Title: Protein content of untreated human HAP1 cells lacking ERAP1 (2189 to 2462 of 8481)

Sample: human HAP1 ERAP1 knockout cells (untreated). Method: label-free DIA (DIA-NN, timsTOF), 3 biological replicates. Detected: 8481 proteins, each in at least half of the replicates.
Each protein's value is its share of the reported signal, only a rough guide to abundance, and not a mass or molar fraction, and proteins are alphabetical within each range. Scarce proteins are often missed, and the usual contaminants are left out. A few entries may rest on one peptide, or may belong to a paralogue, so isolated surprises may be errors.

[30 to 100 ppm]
Alanyl-tRNA editing protein Aarsd1 (AARSD1); Multidrug resistance-associated protein 1 (ABCC1); Abl interactor 1 (ABI1); Abl interactor 2 (ABI2); 3-ketoacyl-CoA thiolase, peroxisomal (ACAA1); Short/branched chain specific acyl-CoA dehydrogenase, mitochondrial (ACADSB); Acireductone dioxygenase (ADI1); Ferroptosis suppressor protein 1 (AIFM2); Adenylate kinase isoenzyme 6 (AK6); RAC-alpha serine/threonine-protein kinase (AKT1); Methylmalonate-semialdehyde/malonate-semialdehyde dehydrogenase [acylating], mitochondrial (ALDH6A1); Alkaline phosphatase, tissue-nonspecific isozyme (ALPL); Ankyrin repeat and KH domain-containing protein 1 (ANKHD1); tRNA endonuclease ANKZF1 (ANKZF1); Annexin A4 (ANXA4); AP-1 complex subunit gamma-like 2 (AP1G2); AP-3 complex subunit mu-2 (AP3M2); DCC-interacting protein 13-alpha (APPL1); Serine/threonine-protein kinase A-Raf (ARAF).
Rho GTPase-activating protein 35 (ARHGAP35); AT-rich interactive domain-containing protein 1A (ARID1A); AT-rich interactive domain-containing protein 3B (ARID3B); Actin-related protein 2/3 complex subunit 1B (ARPC1B); Actin-related protein 2/3 complex subunit 5 (ARPC5); Beta-arrestin-2 (ARRB2); Activating signal cointegrator 1 complex subunit 2 (ASCC2); Isoaspartyl peptidase/L-asparaginase (ASRGL1); Ubiquitin-like-conjugating enzyme ATG3 (ATG3); Plasma membrane calcium-transporting ATPase 1 (ATP2B1); V-type proton ATPase subunit S1 (ATP6AP1); BRISC and BRCA1-A complex member 2 (BABAM2); Serine hydrolase BPHL (BPHL); Bromodomain-containing protein 2 (BRD2); Carbonic anhydrase 2 (CA2); Calpain-2 catalytic subunit (CAPN2); Caspase-7 (CASP7); Coiled-coil and C2 domain-containing protein 1A (CC2D1A); CD2-associated protein (CD2AP).
Cell division cycle-associated protein 7 (CDCA7); Threonylcarbamoyladenosine tRNA methylthiotransferase (CDKAL1); Serine/threonine-protein kinase Chk2 (CHEK2); Chromatin accessibility complex protein 1 (CHRAC1); Cytosolic iron-sulfur assembly component 2A (CIAO2A); CLIP-associating protein 1 (CLASP1); Chloride channel CLIC-like protein 1 (CLCC1); Clathrin interactor 1 (CLINT1); Polyribonucleotide 5'-hydroxyl-kinase Clp1 (CLP1); ATP-dependent Clp protease proteolytic subunit, mitochondrial (CLPP); Cap-specific mRNA (nucleoside-2'-O-)-methyltransferase 1 (CMTR1); CCR4-NOT transcription complex subunit 3 (CNOT3); Coatomer subunit epsilon (COPE); COP9 signalosome complex subunit 5 (COPS5); Coactosin-like protein (COTL1); Heme A synthase COX15 (COX15); CUE domain-containing protein 2 (CUEDC2); m7GpppX diphosphatase (DCPS); Deoxycytidylate deaminase (DCTD).
Dynactin subunit 4 (DCTN4); N(G),N(G)-dimethylarginine dimethylaminohydrolase 1 (DDAH1); DNA fragmentation factor subunit alpha (DFFA); Dehydrogenase/reductase SDR family member 4 (DHRS4); DNA methyltransferase 1-associated protein 1 (DMAP1); DnaJ homolog subfamily C member 11 (DNAJC11); DnaJ homolog subfamily C member 2 (DNAJC2); 5-hydroxymethyl-dUMP N-hydrolase (DNPH1); Dedicator of cytokinesis protein 7 (DOCK7); Dr1-associated corepressor (DRAP1); EH domain-containing protein 1 (EHD1); EH domain-containing protein 4 (EHD4); Translation initiation factor eIF2B subunit beta (EIF2B2); Translation initiation factor eIF2B subunit epsilon (EIF2B5); Eukaryotic initiation factor 4A-II (EIF4A2); Elongator complex protein 1 (ELP1); Elongator complex protein 2 (ELP2); ER membrane protein complex subunit 4 (EMC4); Echinoderm microtubule-associated protein-like 4 (EML4).
Epoxide hydrolase 1 (EPHX1); Epiplakin (EPPK1); DNA excision repair protein ERCC-6-like (ERCC6L); ERO1-like protein alpha (ERO1A); Exosome complex component 10 (EXOSC10); Ferrochelatase, mitochondrial (FECH); Four and a half LIM domains protein 1 (FHL1); FAD synthase (FLAD1); Tissue alpha-L-fucosidase (FUCA1); RNA-binding protein FXR2 (FXR2); Gamma-aminobutyric acid receptor-associated protein-like 2 (GABARAPL2); GA-binding protein alpha chain (GABPA); Transcriptional repressor p66-beta (GATAD2B); Glutaryl-CoA dehydrogenase, mitochondrial (GCDH); Intron Large complex component GCFC2 (GCFC2); Gem-associated protein 4 (GEMIN4); PDZ domain-containing protein GIPC1 (GIPC1); Glutaminase kidney isoform, mitochondrial (GLS); Geminin (GMNN).
GMP reductase 2 (GMPR2); GPALPP motifs-containing protein 1 (GPALPP1); Glycerophosphocholine phosphodiesterase GPCPD1 (GPCPD1); Probable glutathione peroxidase 8 (GPX8); Glycogen synthase kinase-3 beta (GSK3B); General transcription factor IIF subunit 2 (GTF2F2); HAUS augmin-like complex subunit 5 (HAUS5); Holocytochrome c-type synthase (HCCS); Heme-binding protein 2 (HEBP2); E3 ubiquitin-protein ligase HERC2 (HERC2); Beta-hexosaminidase subunit beta (HEXB); Huntingtin-interacting protein 1 (HIP1); Heat shock 70 kDa protein 1-like (HSPA1L); Huntingtin (HTT); Intraflagellar transport protein 27 homolog (IFT27); Cation-independent mannose-6-phosphate receptor (IGF2R); Importin-9 (IPO9); Isochorismatase domain-containing protein 2 (ISOC2); IST1 homolog (IST1).
Lysine-specific demethylase 3B (KDM3B); Kinesin-like protein KIF23 (KIF23); KIF-binding protein (KIFBP); Small kinetochore-associated protein (KNSTRN); Protein KRI1 homolog (KRI1); Glutathione S-transferase LANCL1 (LANCL1); Lysocardiolipin acyltransferase 1 (LCLAT1); Lethal(2) giant larvae protein homolog 1 (LLGL1); U6 snRNA-associated Sm-like protein LSm1 (LSM1); Cation-dependent mannose-6-phosphate receptor (M6PR); Microtubule-associated protein 1A (MAP1A); Mitogen-activated protein kinase kinase kinase 4 (MAP3K4); Protein MEMO1 (MEMO1); Migration and invasion enhancer 1 (MIEN1); Protein MON2 homolog (MON2); U3 small nucleolar ribonucleoprotein protein MPP10 (MPHOSPH10); 55 kDa erythrocyte membrane protein (MPP1); Large ribosomal subunit protein bL12m (MRPL12); Large ribosomal subunit protein uL15m (MRPL15).
Large ribosomal subunit protein bL9m (MRPL9); Small ribosomal subunit protein uS15m (MRPS15); Large ribosomal subunit protein mL66 (MRPS18A); Small ribosomal subunit protein mS40 (MRPS18B); Small ribosomal subunit protein mS25 (MRPS25); Small ribosomal subunit protein bS6m (MRPS6); Metastasis-associated protein MTA3 (MTA3); Diphosphomevalonate decarboxylase (MVD); Mevalonate kinase (MVK); Myeloid-associated differentiation marker (MYADM); Myeloid-derived growth factor (MYDGF); Nicotinate phosphoribosyltransferase (NAPRT); Neurochondrin (NCDN); NADH dehydrogenase [ubiquinone] 1 alpha subcomplex subunit 12 (NDUFA12); NADH dehydrogenase [ubiquinone] 1 alpha subcomplex assembly factor 4 (NDUFAF4); Serine/threonine-protein kinase Nek9 (NEK9); Negative elongation factor C/D (NELFCD); NFATC2-interacting protein (NFATC2IP); Nucleolar complex protein 3 homolog (NOC3L).
Nucleolar protein 11 (NOL11); RNA-binding protein Nova-1 (NOVA1); Nurim (NRM); Cytosolic Fe-S cluster assembly factor NUBP1 (NUBP1); Diphosphoinositol polyphosphate phosphohydrolase 3-beta (NUDT11); FMR1-interacting protein NUFIP2 (NUFIP2); Nuclear pore glycoprotein p62 (NUP62); Centriole and centriolar satellite protein OFD1 (OFD1); Opioid growth factor receptor (OGFR); Prolyl 4-hydroxylase subunit alpha-1 (P4HA1); Protein kinase C and casein kinase substrate in neurons protein 3 (PACSIN3); p21-activated protein kinase-interacting protein 1 (PAK1IP1); Serine/threonine-protein kinase PAK 4 (PAK4); Xaa-Pro dipeptidase (PEPD); Phosphorylated adapter RNA export protein (PHAX); PHD finger protein 14 (PHF14); GPI-anchor transamidase component PIGS (PIGS); Serine/threonine-protein kinase N2 (PKN2); Cytosolic phospholipase A2 (PLA2G4A).
1-phosphatidylinositol 4,5-bisphosphate phosphodiesterase beta-3 (PLCB3); 1-phosphatidylinositol 4,5-bisphosphate phosphodiesterase gamma-1 (PLCG1); DNA-directed RNA polymerases I and III subunit RPAC1 (POLR1C); DNA-directed RNA polymerase I subunit RPA49 (POLR1E); DNA-directed RNA polymerase II subunit RPB7 (POLR2G); POU domain, class 5, transcription factor 1 (POU5F1); Suppressor of SWI4 1 homolog (PPAN); Periphilin-1 (PPHLN1); 5'-AMP-activated protein kinase subunit gamma-1 (PRKAG1); Protein kinase C iota type (PRKCI); Serine/threonine-protein kinase D2 (PRKD2); Proteasome activator complex subunit 2 (PSME2); Proteasome assembly chaperone 3 (PSMG3); Prostaglandin F2 receptor negative regulator (PTGFRN); Pumilio homolog 3 (PUM3); Queuine tRNA-ribosyltransferase accessory subunit 2 (QTRT2); Ras-related protein Rab-31 (RAB31); Geranylgeranyl transferase type-2 subunit beta (RABGGTB); RNA-binding protein 15 (RBM15).
Pre-mRNA-splicing factor RBM22 (RBM22); RNA-binding protein 34 (RBM34); Protein RER1 (RER1); RING finger protein 214 (RNF214); Protein XRP2 (RP2); Ribulose-phosphate 3-epimerase (RPE); Ribosome production factor 2 homolog (RPF2); Ribose-5-phosphate isomerase (RPIA); Regulation of nuclear pre-mRNA domain-containing protein 1A (RPRD1A); Ras-related GTP-binding protein C (RRAGC); Remodeling and spacing factor 1 (RSF1); Retrotransposon Gag-like protein 8C (RTL8C); SR-related and CTD-associated factor 8 (SCAF8); Secretory carrier-associated membrane protein 4 (SCAMP4); Scavenger receptor class B member 1 (SCARB1); Lysosome membrane protein 2 (SCARB2); Sodium channel and clathrin linker 1 (SCLT1); N-terminal kinase-like protein (SCYL1); Protein transport protein Sec24A (SEC24A).
Translocation protein SEC62 (SEC62); Translocation protein SEC63 homolog (SEC63); Selenoprotein H (SELENOH); Serine hydroxymethyltransferase, cytosolic (SHMT1); E3 ubiquitin-protein ligase SHPRH (SHPRH); Superkiller complex protein 3 (SKIC3); SLAIN motif-containing protein 2 (SLAIN2); High affinity cationic amino acid transporter 1 (SLC7A1); SWI/SNF-related matrix-associated actin-dependent regulator of chromatin subfamily E member 1 (SMARCE1); Structural maintenance of chromosomes flexible hinge domain-containing protein 1 (SMCHD1); Survival motor neuron protein (SMN1); Protein-lysine N-trimethyltransferase SMYD5 (SMYD5); Sorting nexin-12 (SNX12); Sorting nexin-5 (SNX5); Maspardin (SPG21); STAM-binding protein (STAMBP); Striatin-interacting protein 1 (STRIP1); Syntaxin-12 (STX12); Inactive C-alpha-formylglycine-generating enzyme 2 (SUMF2).
Polycomb protein SUZ12 (SUZ12); Switch-associated protein 70 (SWAP70); Symplekin (SYMPK); Transcription initiation factor TFIID subunit 2 (TAF2); Testis-expressed protein 10 (TEX10); THO complex subunit 1 (THOC1); THO complex subunit 6 (THOC6); Thymocyte nuclear protein 1 (THYN1); Protein timeless homolog (TIMELESS); Mitochondrial import inner membrane translocase subunit Tim8 A (TIMM8A); Translation machinery-associated protein 16 (TMA16); 182 kDa tankyrase-1-binding protein (TNKS1BP1); tRNA (guanine(27)-N(2))-dimethyltransferase (TRMT1L); tRNA (uracil-5-)-methyltransferase homolog A (TRMT2A); CCA tRNA nucleotidyltransferase 1, mitochondrial (TRNT1); Tumor susceptibility gene 101 protein (TSG101); Terminal uridylyltransferase 7 (TUT7); Gamma-taxilin (TXLNG); UDP-N-acetylhexosamine pyrophosphorylase (UAP1).
UDP-N-acetylhexosamine pyrophosphorylase-like protein 1 (UAP1L1); Ubiquitin-conjugating enzyme E2 D1 (UBE2D1/UBE2D4); Ubiquitin-conjugating enzyme E2 G1 (UBE2G1); Ubiquitin-conjugating enzyme E2 G2 (UBE2G2); E3 ubiquitin-protein ligase UBR5 (UBR5); UBX domain-containing protein 1 (UBXN1); Protein unc-45 homolog A (UNC45A); Ubiquitin carboxyl-terminal hydrolase 16 (USP16); Ubiquitin carboxyl-terminal hydrolase 19 (USP19); Ubiquitin carboxyl-terminal hydrolase 48 (USP48); U3 small nucleolar RNA-associated protein 14 homolog A (UTP14A); U3 small nucleolar RNA-associated protein 6 homolog (UTP6); Vesicle-associated membrane protein-associated protein B/C (VAPB); Vacuolar protein-sorting-associated protein 25 (VPS25); Vacuolar protein sorting-associated protein 4A (VPS4A); Actin nucleation-promoting factor WASL (WASL); WD repeat-containing protein 74 (WDR74); Protein Wiz (WIZ); ATPase WRNIP1 (WRNIP1).
ATP-dependent zinc metalloprotease YME1L1 (YME1L1); Transcriptional repressor protein YY1 (YY1); Zinc finger CCCH-type antiviral protein 1-like (ZC3HAV1L); Zinc finger C3HC-type protein 1 (ZC3HC1); Zinc finger protein 280C (ZNF280C); E3 ubiquitin-protein ligase ZNF598 (ZNF598); Zinc finger protein 787 (ZNF787); Protein ZNRD2 (ZNRD2).